## Heat shock protein 60 (5575032), Aedes aegypti

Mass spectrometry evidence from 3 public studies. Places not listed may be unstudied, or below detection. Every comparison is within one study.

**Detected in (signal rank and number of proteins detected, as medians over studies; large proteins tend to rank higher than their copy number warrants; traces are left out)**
• testis (Aedes aegypti with Wolbachia pipientis) | #18 of 2400 (1 study)
• embryo (Aedes aegypti with Wolbachia pipientis) | #16 of 1000 (1 study)
• midgut | #36 of 2900 (1 study)
• Aag-2 cells | #200 of 1400 (1 study)
• Aag-2 cells (Aedes aegypti with Chikungunya virus) | #190 of 1300 (1 study)